Title: LOC100814162 (Ubiquitin receptor RAD23) in Glycine max [I1NFH7]

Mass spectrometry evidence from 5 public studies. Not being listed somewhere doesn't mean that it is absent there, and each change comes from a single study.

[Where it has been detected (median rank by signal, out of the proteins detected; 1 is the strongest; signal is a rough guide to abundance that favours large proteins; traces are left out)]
seed | #530 of 3500 (1 study)
radicle | #670 of 3100 (1 study)
alternative protein food | #900 of 4300 (1 study)
leaf | #1700 of 7200 (1 study)
root | #2000 of 5500 (1 study)